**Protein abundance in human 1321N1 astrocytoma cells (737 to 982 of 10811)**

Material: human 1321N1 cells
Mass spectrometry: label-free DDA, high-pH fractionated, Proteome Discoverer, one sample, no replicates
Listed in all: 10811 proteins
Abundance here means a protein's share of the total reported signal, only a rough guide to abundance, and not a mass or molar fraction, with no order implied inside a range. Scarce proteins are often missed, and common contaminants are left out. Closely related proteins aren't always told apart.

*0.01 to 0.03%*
Acetyl-CoA carboxylase 1 (ACACA); Very long-chain specific acyl-CoA dehydrogenase, mitochondrial (ACADVL); Acetyl-CoA acetyltransferase, cytosolic (ACAT2); Aconitate hydratase, mitochondrial (ACO2); Alpha-adducin (ADD1); Adenylosuccinate lyase (ADSL); Aminoacyl tRNA synthase complex-interacting multifunctional protein 1 (AIMP1); Adenylate kinase 4, mitochondrial (AK4); Alpha-aminoadipic semialdehyde dehydrogenase (ALDH7A1); 4-trimethylaminobutyraldehyde dehydrogenase (ALDH9A1); Anillin (ANLN); Acidic leucine-rich nuclear phosphoprotein 32 family member A (ANP32A); Annexin A7 (ANXA7); AP-2 complex subunit alpha-1 (AP2A1); AP-2 complex subunit beta (AP2B1); AP-2 complex subunit mu (AP2M1); Actin-related protein 2/3 complex subunit 1B (ARPC1B); Actin-related protein 2/3 complex subunit 4 (ARPC4); ATPase family AAA domain-containing protein 3A (ATAD3A); Endoplasmic reticulum transmembrane helix translocase (ATP13A1); Large proline-rich protein BAG6 (BAG6); Barrier-to-autointegration factor (BANF1); B-cell receptor-associated protein 31 (BCAP31); Bcl-2-associated transcription factor 1 (BCLAF1); Protein bicaudal D homolog 2 (BICD2); Ribosome biogenesis protein BOP1 (BOP1); Caldesmon (CALD1); Calcium-regulated heat-stable protein 1 (CARHSP1); E3 ubiquitin-protein ligase CBL (CBL).
Coiled-coil and C2 domain-containing protein 1A (CC2D1A); Coiled-coil and C2 domain-containing protein 1B (CC2D1B); Cell division control protein 42 homolog (CDC42); Protein CDV3 homolog (CDV3); Centrosomal protein of 170 kDa (CEP170); Calcium homeostasis endoplasmic reticulum protein (CHERP); Clathrin interactor 1 (CLINT1); Methylosome subunit pICln (CLNS1A); UMP-CMP kinase (CMPK1); CCR4-NOT transcription complex subunit 1 (CNOT1); Collagen alpha-1(I) chain (COL1A1); Collagen alpha-1(VI) chain (COL6A1); Collagen alpha-2(VI) chain (COL6A2); COP9 signalosome complex subunit 2 (COPS2); COP9 signalosome complex subunit 4 (COPS4); Cytochrome c oxidase subunit 4 isoform 1, mitochondrial (COX4I1); Oxygen-dependent coproporphyrinogen-III oxidase, mitochondrial (CPOX); Cartilage-associated protein (CRTAP); Cysteine and glycine-rich protein 1 (CSRP1); Catenin beta-1 (CTNNB1); Cullin-1 (CUL1); Cullin-3 (CUL3); Cytochrome c (CYCS); CXXC motif containing zinc binding protein (CZIB); Drebrin (DBN1); Dynactin subunit 1 (DCTN1); dCTP pyrophosphatase 1 (DCTPP1); ATP-dependent RNA helicase DDX18 (DDX18); Probable ATP-dependent RNA helicase DDX23 (DDX23).
Probable ATP-dependent RNA helicase DDX6 (DDX6); Deoxyhypusine synthase (DHPS); H/ACA ribonucleoprotein complex subunit DKC1 (DKC1); DnaJ homolog subfamily A member 2 (DNAJA2); Desmoplakin (DSP); Deoxyuridine 5'-triphosphate nucleotidohydrolase, mitochondrial (DUT); Cytoplasmic dynein 1 intermediate chain 2 (DYNC1I2); Endothelin-converting enzyme 1 (ECE1); EF-hand domain-containing protein D2 (EFHD2); Epidermal growth factor receptor (EGFR); Eukaryotic translation initiation factor 2 subunit 3 (EIF2S3); Eukaryotic translation initiation factor 3 subunit K (EIF3K); Eukaryotic translation initiation factor 4H (EIF4H); Eukaryotic translation initiation factor 5A-1 (EIF5A); Elongin-C (ELOC); Echinoderm microtubule-associated protein-like 4 (EML4); DNA excision repair protein ERCC-6-like (ERCC6L); Enhancer of rudimentary homolog (ERH); Endoplasmic reticulum resident protein 44 (ERP44); Exocyst complex component 7 (EXOC7); Exosome complex component RRP42 (EXOSC7); Constitutive coactivator of PPAR-gamma-like protein 1 (FAM120A); Peptidyl-prolyl cis-trans isomerase FKBP10 (FKBP10); G antigen 13 (GAGE13); UDP-glucose 4-epimerase (GALE); Galactokinase (GALK1); GTPase-activating protein and VPS9 domain-containing protein 1 (GAPVD1); Golgi-specific brefeldin A-resistance guanine nucleotide exchange factor 1 (GBF1); Rab GDP dissociation inhibitor alpha (GDI1).
PDZ domain-containing protein GIPC1 (GIPC1); Glyoxalase domain-containing protein 4 (GLOD4); Glucosamine 6-phosphate N-acetyltransferase (GNPNAT1); Golgin subfamily A member 3 (GOLGA3); Golgin subfamily A member 4 (GOLGA4); Golgi reassembly-stacking protein 2 (GORASP2); Glyoxylate reductase/hydroxypyruvate reductase (GRHPR); Histone H2A type 1-J (H2AC14); Histone acetyltransferase type B catalytic subunit (HAT1); Hepatoma-derived growth factor (HDGF); Probable helicase with zinc finger domain (HELZ); Probable E3 ubiquitin-protein ligase HERC4 (HERC4); High mobility group protein HMG-I/HMG-Y (HMGA1); Heterogeneous nuclear ribonucleoprotein H3 (HNRNPH3); Heterochromatin protein 1-binding protein 3 (HP1BP3); Heat shock 70 kDa protein 4L (HSPA4L); Isoleucine--tRNA ligase, mitochondrial (IARS2); Gamma-interferon-inducible protein 16 (IFI16); Insulin-like growth factor 2 mRNA-binding protein 2 (IGF2BP2); Insulin-like growth factor 2 mRNA-binding protein 3 (IGF2BP3); Integrin alpha-6 (ITGA6); Inosine triphosphate pyrophosphatase (ITPA); Kinesin-like protein KIF15 (KIF15); Kinesin-like protein KIF20A (KIF20A); Kelch-like protein 7 (KLHL7); Laminin subunit beta-1 (LAMB1); Laminin subunit gamma-1 (LAMC1); La-related protein 1 (LARP1); LIM and SH3 domain protein 1 (LASP1).
LIM domain and actin-binding protein 1 (LIMA1); Protein ERGIC-53 (LMAN1); U6 snRNA-associated Sm-like protein LSm2 (LSM2); Putative RNA-binding protein Luc7-like 2 (LUC7L2); Acyl-protein thioesterase 2 (LYPLA2); Methylthioribose-1-phosphate isomerase (MRI1); Small ribosomal subunit protein mS22 (MRPS22); Protein LYRIC (MTDH); MYG1 exonuclease (MYG1); Myosin light polypeptide 6 (MYL6); N-alpha-acetyltransferase 50 (NAA50); Nucleosome assembly protein 1-like 4 (NAP1L4); RNA cytidine acetyltransferase (NAT10); Condensin complex subunit 3 (NCAPG); Nck-associated protein 1 (NCKAP1); NADH-ubiquinone oxidoreductase 75 kDa subunit, mitochondrial (NDUFS1); Nucleolar complex protein 2 homolog (NOC2L); Nucleolar protein 8 (NOL8); NSFL1 cofactor p47 (NSFL1C); Cleavage and polyadenylation specificity factor subunit 5 (NUDT21); Nuclear pore complex protein Nup133 (NUP133); Nuclear pore complex protein Nup153 (NUP153); UDP-N-acetylglucosamine--peptide N-acetylglucosaminyltransferase 110 kDa subunit (OGT); Serine/threonine-protein kinase OSR1 (OXSR1); Prolyl 3-hydroxylase 1 (P3H1); Platelet-activating factor acetylhydrolase IB subunit beta (PAFAH1B1); Platelet-activating factor acetylhydrolase IB subunit alpha1 (PAFAH1B3); P antigen family member 5 (PAGE5); PALM2-AKAP2 fusion protein (PALM2AKAP2).
2',5'-phosphodiesterase 12 (PDE12); Pyruvate dehydrogenase E1 component subunit alpha, somatic form, mitochondrial (PDHA1); Pyruvate dehydrogenase E1 component subunit beta, mitochondrial (PDHB); PDZ and LIM domain protein 7 (PDLIM7); Pescadillo homolog (PES1); Prefoldin subunit 2 (PFDN2); E3 SUMO-protein ligase PIAS2 (PIAS2); Phosphatidylinositol transfer protein beta isoform (PITPNB); Serine/threonine-protein kinase PLK1 (PLK1); Mitochondrial-processing peptidase subunit beta (PMPCB); Polyribonucleotide nucleotidyltransferase 1, mitochondrial (PNPT1); DNA-directed RNA polymerase I subunit RPA1 (POLR1A); DNA-directed RNA polymerase II subunit RPB1 (POLR2A); Liprin-beta-1 (PPFIBP1); Serine/threonine-protein phosphatase PP1-beta catalytic subunit (PPP1CB); Protein phosphatase 1 regulatory subunit 12A (PPP1R12A); Protein PRRC2A (PRRC2A); Protein PRRC2C (PRRC2C); Proteasome subunit beta type-4 (PSMB4); 26S proteasome non-ATPase regulatory subunit 12 (PSMD12); Tyrosine-protein phosphatase non-receptor type 23 (PTPN23); Pumilio homolog 3 (PUM3); Pseudouridylate synthase 7 homolog (PUS7); Ras-related C3 botulinum toxin substrate 1 (RAC1); Histone-binding protein RBBP4 (RBBP4); RNA-binding protein 12 (RBM12); RNA-binding protein 25 (RBM25); RNA-binding protein 6 (RBM6); RNA-binding motif protein, X chromosome (RBMX).
ATP-dependent DNA helicase Q1 (RECQL); Replication factor C subunit 2 (RFC2); E3 ubiquitin-protein ligase BRE1A (RNF20); RNA-binding protein RO60 (RO60); Large ribosomal subunit protein eL19 (RPL19); Large ribosomal subunit protein eL29 (RPL29); Small ribosomal subunit protein uS19 (RPS15); Small ribosomal subunit protein eS26 (RPS26); Ribonucleoside-diphosphate reductase subunit M2 (RRM2); Ribosomal RNA processing protein 1 homolog B (RRP1B); SUMO-activating enzyme subunit 1 (SAE1); Scaffold attachment factor B2 (SAFB2); Spliceosome associated factor 3, U4/U6 recycling protein (SART3); Protein scribble homolog (SCRIB); Succinate dehydrogenase [ubiquinone] flavoprotein subunit, mitochondrial (SDHA); Translocation protein SEC63 homolog (SEC63); Septin-7 (SEPTIN7); Serpin B6 (SERPINB6); Splicing factor 1 (SF1); Splicing factor 3A subunit 2 (SF3A2); Solute carrier family 25 member 3 (SLC25A3); ADP/ATP translocase 2 (SLC25A5); Spermine synthase (SMS); U2 small nuclear ribonucleoprotein A' (SNRPA1); C-Jun-amino-terminal kinase-interacting protein 4 (SPAG9); SPATS2-like protein (SPATS2L); Sorcin (SRI); Signal recognition particle subunit SRP68 (SRP68); Serine/arginine repetitive matrix protein 1 (SRRM1).
Serine/arginine-rich splicing factor 7 (SRSF7); Hsc70-interacting protein (ST13); Stomatin-like protein 2, mitochondrial (STOML2); Transcription elongation factor SPT5 (SUPT5H); Protein TANC1 (TANC1); Tubulin-folding cofactor B (TBCB); TRPM8 channel-associated factor 1 (TCAF1); Telomere length regulation protein TEL2 homolog (TELO2); Protein TFG (TFG); Thimet oligopeptidase (THOP1); Tight junction protein 1 (TJP1); Talin-2 (TLN2); Voltage-gated monoatomic cation channel TMEM109 (TMEM109); Thioredoxin-related transmembrane protein 1 (TMX1); Transportin-1 (TNPO1); DNA topoisomerase 2-alpha (TOP2A); TP53-binding protein 1 (TP53BP1); Tropomyosin alpha-3 chain (TPM3); E3 ubiquitin-protein ligase TRIM4 (TRIM4); E3 ubiquitin-protein ligase TRIP12 (TRIP12); tRNA (guanine(26)-N(2))-dimethyltransferase (TRMT1); tRNA methyltransferase 10 homolog C (TRMT10C); tRNA-splicing endonuclease subunit Sen2 (TSEN2); Tubulin--tyrosine ligase-like protein 12 (TTLL12); Gamma-taxilin (TXLNG); NEDD8-conjugating enzyme Ubc12 (UBE2M); Ubiquitin-conjugating enzyme E2 variant 1 (UBE2V1); Ubiquitin carboxyl-terminal hydrolase isozyme L5 (UCHL5); E3 ubiquitin-protein ligase UHRF1 (UHRF1).
Ubiquitin carboxyl-terminal hydrolase 11 (USP11); Ubiquitin carboxyl-terminal hydrolase 24 (USP24); Small subunit processome component 20 homolog (UTP20); Vacuolar protein sorting-associated protein 4A (VPS4A); Tryptophan--tRNA ligase, cytoplasmic (WARS1); Ribosome biogenesis protein WDR12 (WDR12); WD repeat-containing protein 36 (WDR36); Methylosome protein WDR77 (WDR77); 14-3-3 protein eta (YWHAH); Zinc finger CCCH-type antiviral protein 1 (ZC3HAV1); Zinc finger RNA-binding protein (ZFR); CAAX prenyl protease 1 homolog (ZMPSTE24); Zinc finger protein 638 (ZNF638); Zinc finger protein ZPR1 (ZPR1).